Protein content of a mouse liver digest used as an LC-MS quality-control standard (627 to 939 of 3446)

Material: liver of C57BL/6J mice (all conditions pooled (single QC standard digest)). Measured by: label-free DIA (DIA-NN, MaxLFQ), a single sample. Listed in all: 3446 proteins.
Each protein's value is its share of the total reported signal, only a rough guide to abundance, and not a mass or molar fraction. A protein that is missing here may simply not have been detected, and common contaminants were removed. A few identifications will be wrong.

rank	gene	protein_id	description	share (%)
627	Iyd	Q9DCX8	Iodotyrosine deiodinase 1	0.023
628	Cyp4a12a	Q91WL5	Cytochrome P450 4A12A	0.023
629	Cct2	P80314	T-complex protein 1 subunit beta	0.023
630	Dync1h1	Q9JHU4	Cytoplasmic dynein 1 heavy chain 1	0.023
631	Hnrnpc	Q9Z204	Heterogeneous nuclear ribonucleoproteins C1/C2	0.023
632	Bckdha	P50136	2-oxoisovalerate dehydrogenase subunit alpha, mitochondrial	0.023
633	Cpt2	P52825	Carnitine O-palmitoyltransferase 2, mitochondrial	0.023
634	Iqgap2	Q3UQ44	Ras GTPase-activating-like protein IQGAP2	0.023
635	Gatd3	Q9D172	Glutamine amidotransferase-like class 1 domain-containing protein 3, mitochondrial	0.023
636	Fga	E9PV24	Fibrinogen alpha chain	0.023
637	Ywhag	P61982	14-3-3 protein gamma	0.023
638	Idh3a	Q9D6R2	Isocitrate dehydrogenase [NAD] subunit alpha, mitochondrial	0.023
639	Stt3b	Q3TDQ1	Dolichyl-diphosphooligosaccharide--protein glycosyltransferase subunit STT3B	0.023
640	Dhcr7	O88455	7-dehydrocholesterol reductase	0.023
641	Slc2a2	P14246	Solute carrier family 2, facilitated glucose transporter member 2	0.023
642	Nadk2	Q8C5H8	NAD kinase 2, mitochondrial	0.023
643	Stip1	Q60864	Stress-induced-phosphoprotein 1	0.023
644	Sptan1	P16546	Spectrin alpha chain, non-erythrocytic 1	0.023
645	Prkcsh	O08795	Glucosidase 2 subunit beta	0.022
646	Mmut	P16332	Methylmalonyl-CoA mutase, mitochondrial	0.022
647	Glyctk	Q8QZY2	Glycerate kinase	0.022
648	Sfpq	Q8VIJ6	Splicing factor, proline- and glutamine-rich	0.022
649	Mtap	Q9CQ65	S-methyl-5'-thioadenosine phosphorylase	0.022
650	Gstm6	O35660	Glutathione S-transferase Mu 6	0.022
651	Rad23b	P54728	UV excision repair protein RAD23 homolog B	0.022
652	Aldh3a2	P47740	Aldehyde dehydrogenase family 3 member A2	0.022
653	Sec14l4	Q8R0F9	SEC14-like protein 4	0.022
654	Psma2	P49722	Proteasome subunit alpha type-2	0.022
655	Cyp2j5	O54749	Cytochrome P450 2J5	0.022
656	Pbld2	Q9CXN7	Phenazine biosynthesis-like domain-containing protein 2	0.022
657	Pdia5	Q921X9	Protein disulfide-isomerase A5	0.022
658	Ugt1a9	Q62452	UDP-glucuronosyltransferase 1A9	0.022
659	Ndufv2	Q9D6J6	NADH dehydrogenase [ubiquinone] flavoprotein 2, mitochondrial	0.022
660	Ogdh	Q60597	2-oxoglutarate dehydrogenase complex component E1	0.022
661	Grpel1	Q99LP6	GrpE protein homolog 1, mitochondrial	0.022
662	Copa	Q8CIE6	Coatomer subunit alpha	0.022
663	Cyp4a10	O88833	Cytochrome P450 4A10	0.022
664	Ndufs2	Q91WD5	NADH dehydrogenase [ubiquinone] iron-sulfur protein 2, mitochondrial	0.021
665	Cct3	P80318	T-complex protein 1 subunit gamma	0.021
666	Iah1	Q9DB29	Isoamyl acetate-hydrolyzing esterase 1 homolog	0.021
667	Trap1	Q9CQN1	Heat shock protein 75 kDa, mitochondrial	0.021
668	Sds	Q8VBT2	L-serine dehydratase/L-threonine deaminase	0.021
669	Cct5	P80316	T-complex protein 1 subunit epsilon	0.021
670	Plpbp	Q9Z2Y8	Pyridoxal phosphate homeostasis protein	0.021
671	Psma5	Q9Z2U1	Proteasome subunit alpha type-5	0.021
672	Cyp4a14	O35728	Cytochrome P450 4A14	0.021
673	Acad11	Q80XL6	Acyl-CoA dehydrogenase family member 11	0.021
674	Canx	P35564	Calnexin	0.021
675	Psmc1	P62192	26S proteasome regulatory subunit 4	0.021
676	Nat8f1	Q9JIZ0	N-acetyltransferase 8F1	0.021
677	Hmgb1	P63158	High mobility group protein B1	0.021
678	Ttc38	A3KMP2	Tetratricopeptide repeat protein 38	0.021
679	Pgls	Q9CQ60	6-phosphogluconolactonase	0.021
680	Ndufa12	Q7TMF3	NADH dehydrogenase [ubiquinone] 1 alpha subcomplex subunit 12	0.021
681	Egfr	Q01279	Epidermal growth factor receptor	0.021
682	Hspg2	Q05793	Basement membrane-specific heparan sulfate proteoglycan core protein	0.021
683	Actr3	Q99JY9	Actin-related protein 3	0.021
684	Mup17	B5X0G2	Major urinary protein 17	0.021
685	Eif2s1	Q6ZWX6	Eukaryotic translation initiation factor 2 subunit 1	0.021
686	Cndp2	Q9D1A2	Cytosolic non-specific dipeptidase	0.021
687	Aacs	Q9D2R0	Acetoacetyl-CoA synthetase	0.021
688	Sec22b	O08547	Vesicle-trafficking protein SEC22b	0.021
689	Slc38a3	Q9DCP2	Sodium-coupled neutral amino acid transporter 3	0.02
690	Slc25a10	Q9QZD8	Mitochondrial dicarboxylate carrier	0.02
691	Rps17	P63276	Small ribosomal subunit protein eS17	0.02
692	Dcxr	Q91X52	L-xylulose reductase	0.02
693	Rps24	P62849	Small ribosomal subunit protein eS24	0.02
694	Tcp1	P11983	T-complex protein 1 subunit alpha	0.02
695	Acss2	Q9QXG4	Acetyl-coenzyme A synthetase, cytoplasmic	0.02
696	Copb2	O55029	Coatomer subunit beta'	0.02
697	Col1a1	P11087	Collagen alpha-1(I) chain	0.02
698	Myl12b	Q3THE2	Myosin regulatory light chain 12B	0.02
699	Gls2	Q571F8	Glutaminase liver isoform, mitochondrial	0.02
700	Tmed10	Q9D1D4	Transmembrane emp24 domain-containing protein 10	0.02
701	Bbox1	Q924Y0	Gamma-butyrobetaine dioxygenase	0.02
702	Cyp3a13	Q64464	Cytochrome P450 3A13	0.02
703	Cct4	P80315	T-complex protein 1 subunit delta	0.02
704	Nme1	P15532	Nucleoside diphosphate kinase A	0.02
705	Xdh	Q00519	Xanthine dehydrogenase/oxidase	0.02
706	Hao1	Q9WU19	2-Hydroxyacid oxidase 1	0.02
707	Mtarc1	Q9CW42	Mitochondrial amidoxime-reducing component 1	0.02
708	Tdo2	P48776	Tryptophan 2,3-dioxygenase	0.02
709	Lmna	P48678	Prelamin-A/C	0.02
710	Rab11b	P46638	Ras-related protein Rab-11B	0.02
711	Srsf2	Q62093	Serine/arginine-rich splicing factor 2	0.02
712	Cycs	P62897	Cytochrome c, somatic	0.02
713	Pex16	Q91XC9	Peroxisomal membrane protein PEX16	0.019
714	Syncrip	Q7TMK9	Heterogeneous nuclear ribonucleoprotein Q	0.019
715	Ppp1r7	Q3UM45	Protein phosphatase 1 regulatory subunit 7	0.019
716	Atp5mk	Q78IK2	ATP synthase F(0) complex subunit k, mitochondrial	0.019
717	Ttpa	Q8BWP5	Alpha-tocopherol transfer protein	0.019
718	Ralgapa2	A3KGS3	Ral GTPase-activating protein subunit alpha-2	0.019
719	Rab5a	Q9CQD1	Ras-related protein Rab-5A	0.019
720	Vim	P20152	Vimentin	0.019
721	Fabp4	P04117	Fatty acid-binding protein, adipocyte	0.019
722	Rab14	Q91V41	Ras-related protein Rab-14	0.019
723	Gulo	P58710	L-gulonolactone oxidase	0.019
724	Fmo1	P50285	Flavin-containing monooxygenase 1	0.019
725	Atox1	O08997	Copper transport protein ATOX1	0.019
726	Q8WUR0	Q8WUR0	Protein C19orf12 homolog	0.019
727	Anp32a	O35381	Acidic leucine-rich nuclear phosphoprotein 32 family member A	0.019
728	Lonp1	Q8CGK3	Lon protease homolog, mitochondrial	0.019
729	Tmem30b	Q8BHG3	Cell cycle control protein 50B	0.019
730	Actn4	P57780	Alpha-actinin-4	0.019
731	Gamt	O35969	Guanidinoacetate N-methyltransferase	0.019
732	Pls3	Q99K51	Plastin-3	0.019
733	Naprt	Q8CC86	Nicotinate phosphoribosyltransferase	0.019
734	Rpl39	P62892	Large ribosomal subunit protein eL39	0.019
735	Cpox	P36552	Oxygen-dependent coproporphyrinogen-III oxidase, mitochondrial	0.019
736	Cct6a	P80317	T-complex protein 1 subunit zeta	0.019
737	Mug1	P28665	Murinoglobulin-1	0.019
738	Pcbp2	Q61990	Poly(rC)-binding protein 2	0.019
739	Ola1	Q9CZ30	Obg-like ATPase 1	0.019
740	Hsd3b3	P26150	3 beta-hydroxysteroid dehydrogenase/Delta 5-->4-isomerase type 3	0.018
741	Btf3l4	Q9CQH7	Transcription factor BTF3 homolog 4	0.018
742	Kars1	Q99MN1	Lysine--tRNA ligase	0.018
743	Serpina1d	Q00897	Alpha-1-antitrypsin 1-4	0.018
744	Ndufa2	Q9CQ75	NADH dehydrogenase [ubiquinone] 1 alpha subcomplex subunit 2	0.018
745	Myl6	Q60605	Myosin light polypeptide 6	0.018
746	Nsdhl	Q9R1J0	Sterol-4-alpha-carboxylate 3-dehydrogenase, decarboxylating	0.018
747	Gchfr	P99025	GTP cyclohydrolase 1 feedback regulatory protein	0.018
748	Hnrnph1	O35737	Heterogeneous nuclear ribonucleoprotein H	0.018
749	Atp2a2	O55143	Sarcoplasmic/endoplasmic reticulum calcium ATPase 2	0.018
750	Eprs1	Q8CGC7	Bifunctional glutamate/proline--tRNA ligase	0.018
751	Acad8	Q9D7B6	Isobutyryl-CoA dehydrogenase, mitochondrial	0.018
752	Ipo5	Q8BKC5	Importin-5	0.018
753	Sec23a	Q01405	Protein transport protein Sec23A	0.018
754	Immt	Q8CAQ8	MICOS complex subunit Mic60	0.018
755	Hnrnpa1	P49312	Heterogeneous nuclear ribonucleoprotein A1	0.018
756	Hnrnpm	Q9D0E1	Heterogeneous nuclear ribonucleoprotein M	0.018
757	Mpst	Q99J99	3-mercaptopyruvate sulfurtransferase	0.018
758	Tagln2	Q9WVA4	Transgelin-2	0.018
759	Eif2s3x	Q9Z0N1	Eukaryotic translation initiation factor 2 subunit 3, X-linked	0.017
760	Micos13	Q8R404	MICOS complex subunit MIC13	0.017
761	Ech1	O35459	Delta(3,5)-Delta(2,4)-dienoyl-CoA isomerase, mitochondrial	0.017
762	Mccc2	Q3ULD5	Methylcrotonoyl-CoA carboxylase beta chain, mitochondrial	0.017
763	Cyp7b1	Q60991	Cytochrome P450 7B1	0.017
764	Fn1	P11276	Fibronectin	0.017
765	Scarb2	O35114	Lysosome membrane protein 2	0.017
766	Dhfr	P00375	Dihydrofolate reductase	0.017
767	Dnpep	Q9Z2W0	Aspartyl aminopeptidase	0.017
768	Usp5	P56399	Ubiquitin carboxyl-terminal hydrolase 5	0.017
769	Arpc5	Q9CPW4	Actin-related protein 2/3 complex subunit 5	0.017
770	Aldh5a1	Q8BWF0	Succinate-semialdehyde dehydrogenase, mitochondrial	0.017
771	Phyh	O35386	Phytanoyl-CoA dioxygenase, peroxisomal	0.017
772	Gclm	O09172	Glutamate--cysteine ligase regulatory subunit	0.017
773	Galk1	Q9R0N0	Galactokinase	0.017
774	Lasp1	Q61792	LIM and SH3 domain protein 1	0.017
775	Myl9	Q9CQ19	Myosin regulatory light polypeptide 9	0.017
776	Hnrnpab	Q99020	Heterogeneous nuclear ribonucleoprotein A/B	0.017
777	RTRAF	Q9CQE8	RNA transcription, translation and transport factor protein	0.017
778	Snrpd3	P62320	Small nuclear ribonucleoprotein Sm D3	0.017
779	Sec61a1	P61620	Protein transport protein Sec61 subunit alpha isoform 1	0.017
780	Iigp1	Q9QZ85	Interferon-inducible GTPase 1	0.017
781	Ide	Q9JHR7	Insulin-degrading enzyme	0.017
782	Urod	P70697	Uroporphyrinogen decarboxylase	0.017
783	Vps35	Q9EQH3	Vacuolar protein sorting-associated protein 35	0.017
784	Psma3	O70435	Proteasome subunit alpha type-3	0.017
785	Txndc5	Q91W90	Thioredoxin domain-containing protein 5	0.016
786	Nqo2	Q9JI75	Ribosyldihydronicotinamide dehydrogenase [quinone]	0.016
787	Apoa2	P09813	Apolipoprotein A-II	0.016
788	Naca	P70670	Nascent polypeptide-associated complex subunit alpha, muscle-specific form	0.016
789	Mmaa	Q8C7H1	Methylmalonic aciduria type A homolog, mitochondrial	0.016
790	Cenpv	Q9CXS4	Centromere protein V	0.016
791	Arpc3	Q9JM76	Actin-related protein 2/3 complex subunit 3	0.016
792	Ndufb3	Q9CQZ6	NADH dehydrogenase [ubiquinone] 1 beta subcomplex subunit 3	0.016
793	Slc22a27	Q76M72	Solute carrier family 22 member 27	0.016
794	Cyp4f14	Q9EP75	Leukotriene-B4 omega-hydroxylase 3	0.016
795	Fam162a	Q9D6U8	Protein FAM162A	0.016
796	Glod4	Q9CPV4	Glyoxalase domain-containing protein 4	0.016
797	Acnat1	A2AKK5	Acyl-coenzyme A amino acid N-acyltransferase 1	0.016
798	Crot	Q9DC50	Peroxisomal carnitine O-octanoyltransferase	0.016
799	Npm1	Q61937	Nucleophosmin	0.016
800	Eif3a	P23116	Eukaryotic translation initiation factor 3 subunit A	0.016
801	Gpd1l	Q3ULJ0	Glycerol-3-phosphate dehydrogenase 1-like protein	0.016
802	Acsm3	Q3UNX5	Acyl-coenzyme A synthetase ACSM3, mitochondrial	0.016
803	Iars1	Q8BU30	Isoleucine--tRNA ligase, cytoplasmic	0.016
804	Eif6	O55135	Eukaryotic translation initiation factor 6	0.016
805	Vdac3	Q60931	Non-selective voltage-gated ion channel VDAC3	0.016
806	Dhtkd1	A2ATU0	2-oxoadipate dehydrogenase complex component E1	0.016
807	Hacd3	Q8K2C9	Very-long-chain (3R)-3-hydroxyacyl-CoA dehydratase 3	0.016
808	Sec31a	Q3UPL0	Protein transport protein Sec31A	0.016
809	Psmd13	Q9WVJ2	26S proteasome non-ATPase regulatory subunit 13	0.016
810	Hsd17b11	Q9EQ06	Estradiol 17-beta-dehydrogenase 11	0.016
811	Slco1a1	Q9QXZ6	Solute carrier organic anion transporter family member 1A1	0.016
812	Arpc2	Q9CVB6	Actin-related protein 2/3 complex subunit 2	0.016
813	Ddc	O88533	Aromatic-L-amino-acid decarboxylase	0.015
814	As3mt	Q91WU5	Arsenite methyltransferase	0.015
815	Urad	Q283N4	2-oxo-4-hydroxy-4-carboxy-5-ureidoimidazoline decarboxylase	0.015
816	Vars1	Q9Z1Q9	Valine--tRNA ligase	0.015
817	Glrx5	Q80Y14	Glutaredoxin-related protein 5, mitochondrial	0.015
818	Atp1b1	P14094	Sodium/potassium-transporting ATPase subunit beta-1	0.015
819	Agpat2	Q8K3K7	1-acyl-sn-glycerol-3-phosphate acyltransferase beta	0.015
820	Psmb4	P99026	Proteasome subunit beta type-4	0.015
821	Pdxk	Q8K183	Pyridoxal kinase	0.015
822	Sult1d1	Q3UZZ6	Sulfotransferase 1 family member D1	0.015
823	Kpnb1	P70168	Importin subunit beta-1	0.015
824	Col6a2	Q02788	Collagen alpha-2(VI) chain	0.015
825	Coq8a	Q60936	Atypical kinase COQ8A, mitochondrial	0.015
826	Ttc39c	Q8VE09	Tetratricopeptide repeat protein 39C	0.015
827	Ddah1	Q9CWS0	N(G),N(G)-dimethylarginine dimethylaminohydrolase 1	0.015
828	Psmc6	P62334	26S proteasome regulatory subunit 10B	0.015
829	Ptbp1	P17225	Polypyrimidine tract-binding protein 1	0.015
830	Ndufs4	Q9CXZ1	NADH dehydrogenase [ubiquinone] iron-sulfur protein 4, mitochondrial	0.015
831	Psmc4	P54775	26S proteasome regulatory subunit 6B	0.015
832	Ndufa5	Q9CPP6	NADH dehydrogenase [ubiquinone] 1 alpha subcomplex subunit 5	0.015
833	Ctsz	Q9WUU7	Cathepsin Z	0.015
834	Vwa8	Q8CC88	von Willebrand factor A domain-containing protein 8	0.015
835	Capza1	P47753	F-actin-capping protein subunit alpha-1	0.015
836	Smc1a	Q9CU62	Structural maintenance of chromosomes protein 1A	0.015
837	Hspa4	Q61316	Heat shock 70 kDa protein 4	0.015
838	Hprt1	P00493	Hypoxanthine-guanine phosphoribosyltransferase	0.015
839	Bpnt1	Q9Z0S1	3'(2'),5'-bisphosphate nucleotidase 1	0.015
840	Srsf7	Q8BL97	Serine/arginine-rich splicing factor 7	0.014
841	Xylb	Q3TNA1	Xylulose kinase	0.014
842	Fkbp3	Q62446	Peptidyl-prolyl cis-trans isomerase FKBP3	0.014
843	Hnrnpf	Q9Z2X1	Heterogeneous nuclear ribonucleoprotein F	0.014
844	Tpmt	O55060	Thiopurine S-methyltransferase	0.014
845	Thnsl2	Q80W22	Threonine synthase-like 2	0.014
846	Acad10	Q8K370	Acyl-CoA dehydrogenase family member 10	0.014
847	Ckm	P07310	Creatine kinase M-type	0.014
848	Myh10	Q61879	Myosin-10	0.014
849	Endog	O08600	Endonuclease G, mitochondrial	0.014
850	Psmb5	O55234	Proteasome subunit beta type-5	0.014
851	Rpl30	P62889	Large ribosomal subunit protein eL30	0.014
852	Tubb5	P99024	Tubulin beta-5 chain	0.014
853	Lta4h	P24527	Leukotriene A-4 hydrolase	0.014
854	Psmc2	P46471	26S proteasome regulatory subunit 7	0.014
855	Sqor	Q9R112	Sulfide:quinone oxidoreductase, mitochondrial	0.014
856	St13	Q99L47	Hsc70-interacting protein	0.014
857	Mogs	Q80UM7	Mannosyl-oligosaccharide glucosidase	0.014
858	Rab7a	P51150	Ras-related protein Rab-7a	0.014
859	Pfkfb4	Q6DTY7	6-phosphofructo-2-kinase/fructose-2,6-bisphosphatase 4	0.014
860	Pafah1b2	Q61206	Platelet-activating factor acetylhydrolase IB subunit alpha2	0.014
861	Fam136a	Q9CR98	Protein FAM136A	0.014
862	Ndufs7	Q9DC70	NADH dehydrogenase [ubiquinone] iron-sulfur protein 7, mitochondrial	0.014
863	Dstn	Q9R0P5	Destrin	0.014
864	Ctsd	P18242	Cathepsin D	0.014
865	Spcs3	Q6ZWQ7	Signal peptidase complex subunit 3	0.014
866	Ndufb9	Q9CQJ8	NADH dehydrogenase [ubiquinone] 1 beta subcomplex subunit 9	0.014
867	Copb1	Q9JIF7	Coatomer subunit beta	0.014
868	Chchd2	Q9D1L0	Coiled-coil-helix-coiled-coil-helix domain-containing protein 2	0.014
869	Eif4a2	P10630	Eukaryotic initiation factor 4A-II	0.014
870	Cuta	Q9CQ89	Protein CutA	0.014
871	Aspg	A0JNU3	60 kDa lysophospholipase	0.014
872	Creg1	O88668	Protein CREG1	0.014
873	Lman2	Q9DBH5	Vesicular integral-membrane protein VIP36	0.014
874	Psmd11	Q8BG32	26S proteasome non-ATPase regulatory subunit 11	0.014
875	Aars1	Q8BGQ7	Alanine--tRNA ligase, cytoplasmic	0.014
876	Psmd14	O35593	26S proteasome non-ATPase regulatory subunit 14	0.014
877	Psmb6	Q60692	Proteasome subunit beta type-6	0.014
878	Ddah2	Q99LD8	Putative hydrolase DDAH2	0.014
879	Serpina3m	Q03734	Serine protease inhibitor A3M	0.014
880	Acot13	Q9CQR4	Acyl-coenzyme A thioesterase 13	0.014
881	Ube2d2	P62838	Ubiquitin-conjugating enzyme E2 D2	0.013
882	Gk	Q64516	Glycerol kinase	0.013
883	Cand1	Q6ZQ38	Cullin-associated NEDD8-dissociated protein 1	0.013
884	Lipa	Q9Z0M5	Lysosomal acid lipase/cholesteryl ester hydrolase	0.013
885	Hnrnpd	Q60668	Heterogeneous nuclear ribonucleoprotein D0	0.013
886	Ndufb5	Q9CQH3	NADH dehydrogenase [ubiquinone] 1 beta subcomplex subunit 5, mitochondrial	0.013
887	Dcaf11	Q91VU6	DDB1- and CUL4-associated factor 11	0.013
888	Snrpb/Snrpn	P27048	Small nuclear ribonucleoprotein-associated protein B	0.013
889	Prodh	Q9WU79	Proline dehydrogenase 1, mitochondrial	0.013
890	Txnrd1	Q9JMH6	Thioredoxin reductase 1, cytoplasmic	0.013
891	Farsa	Q8C0C7	Phenylalanine--tRNA ligase alpha subunit	0.013
892	Rps27l	Q6ZWY3	Small ribosomal subunit protein eS27-like	0.013
893	Pmm2	Q9Z2M7	Phosphomannomutase 2	0.013
894	Tpt1	P63028	Translationally-controlled tumor protein	0.013
895	Nfs1	Q9Z1J3	Cysteine desulfurase	0.013
896	Atp11c	Q9QZW0	Phospholipid-transporting ATPase 11C	0.013
897	Tm9sf4	Q8BH24	Transmembrane 9 superfamily member 4	0.013
898	Tomm70	Q9CZW5	Mitochondrial import receptor subunit TOM70	0.013
899	Prdx4	O08807	Peroxiredoxin-4	0.013
900	Ndufa7	Q9Z1P6	NADH dehydrogenase [ubiquinone] 1 alpha subcomplex subunit 7	0.013
901	Bsg	P18572	Basigin	0.013
902	Mlycd	Q99J39	Malonyl-CoA decarboxylase, mitochondrial	0.013
903	Psmd12	Q9D8W5	26S proteasome non-ATPase regulatory subunit 12	0.013
904	Eif3e	P60229	Eukaryotic translation initiation factor 3 subunit E	0.013
905	Etf1	Q8BWY3	Eukaryotic peptide chain release factor subunit 1	0.013
906	Ptgr3	Q8BGC4	Prostaglandin reductase-3	0.013
907	Wdr1	O88342	WD repeat-containing protein 1	0.013
908	Rbbp9	O88851	Serine hydrolase RBBP9	0.013
909	Coq9	Q8K1Z0	Ubiquinone biosynthesis protein COQ9, mitochondrial	0.013
910	Pon3	Q62087	Serum paraoxonase/lactonase 3	0.013
911	Adi1	Q99JT9	Acireductone dioxygenase	0.013
912	Psmc3	O88685	26S proteasome regulatory subunit 6A	0.013
913	Eci2	Q9WUR2	Enoyl-CoA delta isomerase 2	0.013
914	Psmd2	Q8VDM4	26S proteasome non-ATPase regulatory subunit 2	0.013
915	Iars2	Q8BIJ6	Isoleucine--tRNA ligase, mitochondrial	0.013
916	Hnrnpl	Q8R081	Heterogeneous nuclear ribonucleoprotein L	0.013
917	Ywhaq	P68254	14-3-3 protein theta	0.013
918	Pura	P42669	Transcriptional activator protein Pur-alpha	0.013
919	Sri	Q6P069	Sorcin	0.013
920	Letm1	Q9Z2I0	Mitochondrial proton/calcium exchanger protein	0.013
921	Ca8	P28651	Carbonic anhydrase-related protein	0.013
922	Set	Q9EQU5	Protein SET	0.013
923	Slco1b2	Q9JJL3	Solute carrier organic anion transporter family member 1B2	0.013
924	Pter	Q60866	N-acetyltaurine hydrolase	0.013
925	Rab18	P35293	Ras-related protein Rab-18	0.013
926	Psmd6	Q99JI4	26S proteasome non-ATPase regulatory subunit 6	0.013
927	Ak4	Q9WUR9	Adenylate kinase 4, mitochondrial	0.013
928	Rps5	P97461	Small ribosomal subunit protein uS7	0.013
929	Rtcb	Q99LF4	RNA-splicing ligase RtcB homolog	0.013
930	Hspa1b	P17879	Heat shock 70 kDa protein 1B	0.013
931	Pcyox1	Q9CQF9	Prenylcysteine oxidase 1	0.013
932	Ca5a	P23589	Carbonic anhydrase 5A, mitochondrial	0.013
933	Tpp2	Q64514	Tripeptidyl-peptidase 2	0.012
934	Hpx	Q91X72	Hemopexin	0.012
935	Apool	Q78IK4	MICOS complex subunit Mic27	0.012
936	Psmd7	P26516	26S proteasome non-ATPase regulatory subunit 7	0.012
937	Sh3bgrl	Q9JJU8	Adapter Sh3bgrl	0.012
938	Cotl1	Q9CQI6	Coactosin-like protein	0.012
939	Nit1	Q8VDK1	Deaminated glutathione amidase	0.012